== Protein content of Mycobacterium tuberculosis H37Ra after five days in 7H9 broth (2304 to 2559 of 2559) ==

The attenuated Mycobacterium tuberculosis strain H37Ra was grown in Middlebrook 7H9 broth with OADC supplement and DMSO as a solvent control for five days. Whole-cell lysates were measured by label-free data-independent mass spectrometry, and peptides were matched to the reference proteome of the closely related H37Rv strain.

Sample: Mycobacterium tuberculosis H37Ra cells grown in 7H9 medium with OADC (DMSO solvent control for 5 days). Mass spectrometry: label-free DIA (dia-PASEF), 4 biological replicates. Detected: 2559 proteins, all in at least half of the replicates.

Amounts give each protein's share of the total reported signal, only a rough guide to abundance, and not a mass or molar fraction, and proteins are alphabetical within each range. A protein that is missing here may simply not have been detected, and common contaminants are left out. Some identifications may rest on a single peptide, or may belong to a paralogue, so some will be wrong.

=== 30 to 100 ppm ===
Acylphosphatase (acyP) [P9WQC9]; Putative alcohol dehydrogenase D (adhD) [P9WQB9]; Putative flavin-containing monoamine oxidase AofH (aofH) [P9WQ15]; Probable beta-glucosidase BglS (Gentiobiase) (Cellobiase) (Beta-D-glucoside glucohydrolase) (bglS) [O07430]; CRISPR-associated endoribonuclease Cas6 (cas6) [P9WPJ1]; Cell envelope integrity protein Cei (cei) [I6Y1I5]; 3-oxo-4,17-pregnadiene-20-carboxyl-CoA hydratase alpha subunit (chsH2) [I6YGF8]; Phytoene synthase (crtB) [P9WHP3]; Sulfate transport system permease protein CysT (cysT) [P71745]; Probable dipeptide-transport integral membrane protein ABC transporter DppB (dppB) [I6YGV9]; Uncharacterized MFS-type transporter EfpA (efpA) [P9WJY5]; ESX-1 secretion-associated protein EspA (espA) [P9WJE1]; Possible fatty-acid-CoA ligase FadD16 (Fatty-acid-CoA synthetase) (Fatty-acid-CoA synthase) (fadD16) [I6Y4Z4]; Probable fatty-acid-AMP ligase FadD24 (Fatty-acid-AMP synthetase) (Fatty-acid-AMP synthase) (fadD24) [O53903]; Acyl-CoA dehydrogenase FadE26 (fadE26) [I6YCA3]; Probable acyl-CoA dehydrogenase FadE3 (fadE3) [P96397]; Putative lipoprotein LppP (lppP) [P9WK69]; Probable lipoprotein LpqA (lpqA) [I6Y2A3]; Probable conserved lipoprotein LpqU (lpqU) [P96378]; Trehalose-binding lipoprotein LpqY (lpqY) [P9WGU9]; 4-alpha-glucanotransferase (malQ) [P9WK23].
Probable transport protein MmpL12 (mmpL12) [P9WJT7]; Probable transport accessory protein MmpS2 (mmpS2) [P9WJT3]; Signal transduction histidine-protein kinase/phosphatase MprB (mprB) [P9WGL1]; peptide-methionine (R)-S-oxide reductase (msrB) [I6YA00]; Probable respiratory nitrate reductase (Delta chain) NarJ (narJ) [O06561]; Endonuclease 8 2 (nei2) [P9WNC1]; Carboxylesterase NlhH (nlhH) [P9WK87]; Uncharacterized PE family protein PE23 (PE23) [P9WIG9]; PE family immunomodulator PE5 (PE5) [L7N695]; PE-PGRS family protein PE_PGRS52 (PE_PGRS52) [Q6MWX5]; Putative cardiolipin synthase (pgsA2) [P9WPG5]; Phosphatidyl-myo-inositol mannosyltransferase (pimA) [P9WMZ5]; Putative inactive phenolphthiocerol synthesis polyketide synthase type I Pks15 (pks15) [P96284]; Uncharacterized PPE family protein PPE19 (PPE19) [P9WI25]; Low molecular weight protein-tyrosine phosphatase A (ptpA) [P9WIA1]; Orotate phosphoribosyltransferase (pyrE) [P9WHK9]; Regulatory protein RecX (recX) [P9WHI1]; Putative zinc metalloprotease Rip2 (rip2) [L0T550]; Peptidoglycan endopeptidase RipB (ripB) [P9WHU5]; Uncharacterized protein Rv0010c (Rv0010c) [P9WMA3]; Probable conserved transmembrane protein (Rv0226c) [P96408].
Probable conserved transmembrane protein (Rv0235c) [P96418]; Toxin Rv0299 (Rv0299) [O07226]; HTH-type transcriptional regulator Rv0324 (Rv0324) [O08446]; Probable conserved transmembrane protein (Rv0556) [O06422]; Uncharacterized NAD-dependent oxidoreductase Rv0687 (Rv0687) [P9WGS7]; Formylglycine-generating enzyme (Rv0712) [I6Y8I5]; Uncharacterized monooxygenase Rv0892 (Rv0892) [P9WNG1]; AB hydrolase-1 domain-containing protein (Rv1190) [O86348]; Probable transmembrane protein (Rv1226c) [O33222]; Conserved protein (Rv1366A) [V5QQR7]; Uncharacterized protein Rv1405c (Rv1405c) [P9WLY7]; Probable unidentified antibiotic-transport integral membrane ABC transporter (Rv1457c) [O86349]; Uncharacterized protein Rv1518 (Rv1518) [P9WLV9]; Uncharacterized glycosyltransferase Rv1524 (Rv1524) [P9WN07]; Methyltransf_11 domain-containing protein (Rv1597) [O06593]; Probable conserved ATP-binding protein ABC transporter (Rv1687c) [O33189]; Uncharacterized protein Rv1841c (Rv1841c) [P9WLQ7]; UPF0045 protein Rv1898 (Rv1898) [P9WFQ1]; DUF3097 domain-containing protein (Rv2033c) [O53477]; Uncharacterized protein Rv2597 (Rv2597) [P9WL73]; Putative O-phosphotransferase Rv2636 (Rv2636) [P9WL55].
FMN_red domain-containing protein (Rv3054c) [P95105]; Uncharacterized HTH-type transcriptional regulator Rv3095 (Rv3095) [P9WMG3]; Conserved alanine valine rich protein (Rv3212) [O05854]; HTH-type transcriptional repressor Rv3405c (Rv3405c) [P9WMC3]; Secreted protein (Rv3572) [I6X7P2]; Decaprenyl-phosphate phosphoribosyltransferase (Rv3806c) [P9WFR5]; Probable conserved transmembrane protein (Rv3843c) [P96235]; Immunity factor for TNT (Rv3902c) [O05443]; Possible D-3-phosphoglycerate dehydrogenase SerA2 (Phosphoglycerate dehydrogenase) (PGDH) (serA2) [I6WZ71]; RNA polymerase sigma factor SigF (sigF) [P9WGI3]; Putative thiosulfate sulfurtransferase SseB (sseB) [P9WHF5]; Sec-independent protein translocase protein TatB (tatB) [P9WG99]; Thymidylate synthase ThyA (thyA) [P9WFR9]; UvrABC system protein C (uvrC) [P9WFC5]; Antitoxin VapB2 (vapB2) [O07227]; Putative antitoxin VapB9 (vapB9) [P9WJ55]; Ribonuclease VapC32 (vapC32) [P9WF73]; Ribonuclease VapC9 (vapC9) [P9WFA9]; Possible D-xylulose kinase XylB (Xylulokinase) (Xylulose kinase) (xylB) [I6Y4K0].

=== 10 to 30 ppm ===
Probable alpha-glucosidase AglA (Maltase) (Glucoinvertase) (Glucosidosucrase) (Maltase-glucoamylase) (Lysosomal alpha-glucosidase) (Acid maltase) (aglA) [O53198]; Probable bifunctional transcriptional activator/DNA repair enzyme AlkA (alkA) [P9WJW3]; Amino-acid acetyltransferase (argA) [O33289]; Putative peroxiredoxin Rv2521 (bcp) [P9WIE1]; Cytidine deaminase (cdd) [P9WPH3]; ATP-dependent Clp protease adapter protein ClpS (clpS) [P9WPC1]; Cytidylate kinase (cmk) [P9WPA9]; Precorrin-8X methylmutase (cobH) [P9WP87]; Phospholipase Culp4 (cut4) [O06319]; Carboxylesterase Culp1 (cut7) [P9WP43]; Sulfate adenylyltransferase subunit 2 (cysD) [P9WIK1]; D-alanyl-D-alanine carboxypeptidase DacB1 (dacB1) [O53380].
Probable C4-dicarboxylate-transport transmembrane protein DctA (dctA) [P71906]; 1-deoxy-D-xylulose 5-phosphate reductoisomerase (dxr) [P9WNS1]; ESX-2 secretion system protein EccA2 (eccA2) [P9WPH7]; ESX-1 secretion-associated protein EspJ (espJ) [P9WJC3]; Probable fatty-acid-CoA racemase Far (far) [I6Y8Y0]; Possible GDP-mannose 4,6-dehydratase Gca (GDP-D-mannose dehydratase) (gca) [O53634]; Group 1 truncated hemoglobin GlbN (glbN) [P9WN25]; Antitoxin HigA1 (higA1) [P9WJA7]; Probable endoribonuclease HigB1 (higB1) [P9WJA5]; 3-ketosteroid-9-alpha-monooxygenase, ferredoxin reductase component (hmp) [P9WJ93]; site-specific DNA-methyltransferase (adenine-specific) (hsdM) [O33298]; Isoniazid-induced protein IniB (iniB) [P9WJ97].
(3aS,4S,5R,7aS)-5-hydroxy-7a-methyl-1-oxo-octahydro-1H-indene-4-carboxyl-CoA dehydrogenase (ipdC) [P71847]; Mycobactin import ATP-binding/permease protein IrtB (irtB) [P9WQJ7]; 4-diphosphocytidyl-2-C-methyl-D-erythritol kinase (ispE) [P9WKG7]; L,D-transpeptidase 2 (ldtB) [I6Y9J2]; Possible esterase LipW (lipW) [P96399]; Cytokinin riboside 5'-monophosphate phosphoribohydrolase (log) [O05306]; Probable lipoprotein LppE (lppE) [O07750]; Probable lipoprotein LpqX (lpqX) [O33224]; Putative lipoprotein LprD (lprD) [P9WK51]; Possible lipoprotein LprO (lprO) [O07423]; L,D-transpeptidase 5 (lprQ) [P9WKV3]; Probable endoribonuclease MazF5 (mazF5) [P95272].
Acyl carrier protein MbtL (mbtL) [P9WQF1]; Homoserine O-acetyltransferase (metXA) [P9WJY9]; Probable transport accessory protein MmpS3 (mmpS3) [P9WJT1]; Siderophore export accessory protein MmpS5 (mmpS5) [P9WJS7]; Probable molybdopterin biosynthesis Mog protein (mog) [I6Y8Y8]; Cell surface glycolipoprotein MPT83 (mpt83) [P9WNF3]; UDP-N-acetylenolpyruvoylglucosamine reductase (murB) [P9WJL9]; Adenine DNA glycosylase (mutY) [P9WQ09]; Mycosin-5 (mycP5) [O53945]; Probable N-acetylglucosamine-6-phosphate deacetylase NagA (GlcNAc 6-P deacetylase) (nagA) [O53382]; Protein NrdI (nrdI) [P9WIZ3]; NADH-quinone oxidoreductase subunit C (nuoC) [P9WJH3].
NADH-quinone oxidoreductase subunit H (nuoH) [P9WIX1]; NADH-quinone oxidoreductase subunit M (nuoM) [P9WIW5]; Methylated-DNA--protein-cysteine methyltransferase (ogt) [P9WJW5]; Probable oxalyl-CoA decarboxylase OxcA (oxcA) [O53639]; Probable para-aminobenzoate synthase component I PABD (pabB) [O05591]; Toxin ParE2 (parE2) [P9WHG5]; PE family protein PE3 (PE3) [Q79G04]; Probable polyketide synthase Pks8 (pks8) [O65933]; Nicotinate phosphoribosyltransferase pncB1 (pncB1) [P9WJI9]; PPE family protein PPE32 (PPE32) [P9WI05]; Phosphate transport system permease protein PstA 2 (pstA2) [P9WG09]; DNA repair protein RecO (recO) [P9WHI5].
Antitoxin RelB (relB) [O50462]; Riboflavin biosynthesis protein (ribF) [I6X5C9]; Copper-sensing transcriptional repressor RicR (ricR) [O07434]; Large ribosomal subunit protein bL28C (rpmB3) [P0DV54]; Small ribosomal subunit protein bS18B (rpsR2) [P9WH47]; Holliday junction branch migration complex subunit RuvA (ruvA) [P9WGW3]; Uncharacterized HTH-type transcriptional regulator Rv0081 (Rv0081) [P9WMI7]; Uncharacterized protein Rv0104 (Rv0104) [P9WM61]; Probable conserved transmembrane protein (Rv0128) [P96805]; Possible transcriptional regulatory protein (Rv0135c) [P96812]; SnoaL-like domain-containing protein (Rv0138) [P96815]; Putative quercetin 2,3-dioxygenase Rv0181c (Rv0181c) [P9WI85].
Heme-binding protein Rv0203 (Rv0203) [I6X8R5]; DUF1822 family protein (Rv0311) [O07238]; Conserved hypothetical proline and threonine rich protein (Rv0312) [O07239]; Conserved 13E12 repeat family protein (Rv0336) [O33266]; Hint_2 domain-containing protein (Rv0349) [O06300]; Zeta_toxin domain-containing protein (Rv0366c) [O53701]; Uncharacterized protein Rv0498 (Rv0498) [P9WKU1]; Possible conserved transmembrane protein (Rv0544c) [O06410]; Conserved protein (Rv0552) [O06418]; Probable methyltransferase/methylase (Rv0567) [O53764]; SseB domain-containing protein (Rv0610c) [I6Y481]; TVP38/TMEM64 family membrane protein Rv0625c (Rv0625c) [P9WFS5].
DUF6036 domain-containing protein (Rv0743c) [I6WZ83]; Nuclear transport factor 2 family protein (Rv0762c) [I6XW93]; HTH tetR-type domain-containing protein (Rv0775) [P71830]; Aldehyde dehydrogenase family protein (Rv0863) [I6XWF9]; Intracellular chorismate mutase (Rv0948c) [P9WIC1]; Uncharacterized protein Rv0955 (Rv0955) [P9WKN3]; Serine protease (Rv1043c) [P96358]; Conserved protein (Rv1059) [O53407]; Possible oxidoreductase (Rv1138c) [O06538]; Uncharacterized protein Rv1148c (Rv1148c) [P9WM55]; Nuclease (Rv1251c) [O50466]; Uncharacterized protein Rv1278 (Rv1278) [P9WM41].
Uncharacterized protein Rv1289 (Rv1289) [P9WM37]; Uncharacterized protein Rv1303 (Rv1303) [P9WM31]; Uncharacterized protein Rv1319c (Rv1319c) [P9WQ31]; dITP/XTP pyrophosphatase (Rv1341) [P9WMR7]; Uncharacterized protein Rv1342c (Rv1342c) [P9WM19]; Uncharacterized protein Rv1362c (Rv1362c) [P9WM01]; Protein Rv1367c (Rv1367c) [P9WLZ3]; Uncharacterized protein Rv1424c (Rv1424c) [P9WLX7]; Uncharacterized protein Rv1509 (Rv1509) [P9WLW3]; Uncharacterized protein Rv1546 (Rv1546) [P9WLU7]; Uncharacterized protein Rv1591 (Rv1591) [P9WLT5]; thiosulfate sulfurtransferase (Rv1674c) [O53921].
HTH hxlR-type domain-containing protein (Rv1725c) [P71983]; Pyocin immunity protein (Rv2016) [O53462]; Probable sugar-transport ATP-binding protein ABC transporter (Rv2038c) [O53482]; Uncharacterized protein Rv2083 (Rv2083) [P9WLK3]; DUF503 domain-containing protein (Rv2117) [O33252]; Conserved protein (Rv2183c) [O53517]; Putative bifunctional exonuclease/endonuclease protein Rv2191 (Rv2191) [P9WLJ1]; Uncharacterized protein Rv2240c (Rv2240c) [P9WLG7]; Uncharacterized protein Rv2272 (Rv2272) [P9WLF5]; Uncharacterized Na(+)/H(+) exchanger Rv2287 (Rv2287) [P9WJI3]; Cytidine deaminase (Rv2365c) [O05833]; UPF0053 protein Rv2366c (Rv2366c) [P9WFP1].
DUF1534 domain-containing protein (Rv2401) [O86326]; DegV domain-containing protein Rv2417c (Rv2417c) [P9WP05]; M20_dimer domain-containing protein (Rv2522c) [I6X4J0]; Probable protein archease (Rv2630) [P9WQ03]; Resolvase/invertase-type recombinase catalytic domain-containing protein (Rv2647) [I6YDZ2]; Conserved hypothetical alanine rich protein (Rv2681) [I6XF17]; Probable conserved integral membrane alanine and leucine rich protein (Rv2693c) [I6X548]; Probable conserved alanine rich transmembrane protein (Rv2698) [I6X552]; Conserved protein (Rv2704) [I6YA21]; Probable membrane protein (Rv2799) [I6XFB7]; Uncharacterized protein Rv2915c (Rv2915c) [P9WL23]; Possible oxidoreductase (Rv3007c) [O53254].
Glycogen synthase (Rv3032) [P9WMY9]; Uncharacterized S-adenosylmethionine-dependent methyltransferase Rv3037c (Rv3037c) [P9WJZ3]; Putative toxin Rv3098A/RVBD_3098A (Rv3098A) [V5QRX7]; Probable transcriptional regulatory protein (Probably TetR/AcrR-family) (Rv3173c) [O53323]; TIGR03089 family protein (Rv3268) [P96873]; AB hydrolase-1 domain-containing protein (Rv3312c) [O53363]; Tuberculosinyl adenosine transferase (Rv3378c) [P9WJ61]; Probable integral membrane protein (Rv3481c) [I6XHC3]; Sulfotransferase (Rv3529c) [I6YCC4]; Probable conserved membrane protein (Rv3587c) [O53572]; Protein ImuA (Rv3647c) [I6Y469]; Possible membrane-anchored thioredoxin-like protein (Thiol-disulfide interchange related protein) (Rv3673c) [I6YGW6].
Putative S-adenosyl-L-methionine-dependent methyltransferase Rv3767c (Rv3767c) [P9WFH5]; Hypothetical leucine rich protein (Rv3770c) [P72037]; POLIIIAc domain-containing protein (Rv3856c) [P96221]; Acetyltransferase (Rv3916c) [O53594]; Cell division protein SepF (sepF) [P9WGJ5]; Probable ECF RNA polymerase sigma factor SigI (sigI) [P9WGH3]; Anthranilate synthase component 2 (trpG) [P9WN35]; Possible 23S rRNA methyltransferase TsnR (tsnR) [P94978]; Probable Sn-glycerol-3-phosphate-binding lipoprotein UgpB (ugpB) [P71619]; Antitoxin VapB31 (vapB31) [O53811]; Putative antitoxin VapB51 (vapB51) [I6WXS6]; HTH-type transcriptional regulator VirS (virS) [P9WMJ3].
Exodeoxyribonuclease 7 small subunit (xseB) [P9WF29].

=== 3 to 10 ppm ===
HTH-type transcriptional regulator AlkX (alkX) [O05892]; Cytochrome P450 130 (cyp130) [P9WPN5]; Replicative DNA helicase DnaB (dnaB) [P9WMR3]; ESAT-6-like protein EsxT (esxT) [I6YC53]; Antitoxin MazE5 (mazE5) [P9WJ89]; Orotidine 5'-phosphate decarboxylase (pyrF) [P9WIU3]; N-alpha-acetyltransferase RimI (rimI) [I6YG32]; Uncharacterized protein Rv0883c (Rv0883c) [P9WKQ7]; Uncharacterized protein Rv1702cMb1728c (Rv1702c) [P9WLT3]; NADH dehydrogenase-like protein Rv1812c (Rv1812c) [P9WJJ1]; UPF0167 protein Rv2295 (Rv2295) [P9WFL7]; Probable NAD(+) phosphorylase Rv3189 (Rv3189) [O53335]; DUF559 domain-containing protein (Rv3714c) [O69681]; Antitoxin VapB22 (vapB22) [P71622].

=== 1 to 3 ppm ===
Enoyl-CoA hydratase ChsH3 (chsH3) [Q6MWW2]; TIGR04338 family metallohydrolase (Rv0185) [O07429]; Glutathione S-transferase (Rv2705c) [O07206].